TG 16:0_22:0_18:1

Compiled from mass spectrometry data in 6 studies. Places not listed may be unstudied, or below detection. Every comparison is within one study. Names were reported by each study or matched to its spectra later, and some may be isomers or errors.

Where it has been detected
- bulb (Allium sativum): 1 study
- head (Drosophila melanogaster): 1 study
- HCT116 spheroids (Homo sapiens): 1 study
- HT-29 spheroids (Homo sapiens): 1 study
- ear skin (Mus musculus): 1 study
- liver (Mus musculus): 1 study
- small intestine (Mus musculus): 1 study
- testis (Mus musculus): 1 study
- blood serum (Mus musculus): 1 study
- perigonadal white adipose tissue (Mus musculus): 1 study
- fruit (Solanum lycopersicum): 1 study

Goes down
- Fads2 knockout vs wild type, in liver of 8-10 week old male C57BL/6J mice: 4.8× (n=3)